**Zea mays ZEAMMB73_Zm00001d022327 (Gibberellin receptor GID1L2) [B6TKK2]**

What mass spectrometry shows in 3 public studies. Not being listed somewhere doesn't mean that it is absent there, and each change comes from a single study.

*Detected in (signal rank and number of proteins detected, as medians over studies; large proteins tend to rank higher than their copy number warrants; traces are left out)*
root | rank 720 of 2200 (1 study)
leaf | rank 1100 of 1700 (1 study)

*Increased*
RuBisCO-depleted leaf extracts of maize inbred B73 | drought (10 days) vs well-watered, in inbred B73 | 3.6× (n=3)